## Os09g0521400 Hydroxymethylglutaryl-CoA synthase, Oryza sativa

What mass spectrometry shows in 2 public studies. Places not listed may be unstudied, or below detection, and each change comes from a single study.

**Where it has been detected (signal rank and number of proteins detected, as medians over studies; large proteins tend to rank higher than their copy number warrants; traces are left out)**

  leaf  #2500 of 7700 (2 studies, 2000 to 3100)
  seed  #2900 of 6000 (1 study)

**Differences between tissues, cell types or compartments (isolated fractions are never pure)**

  seed vs leaf, in Oryza sativa: 1.8-fold lower (n=3)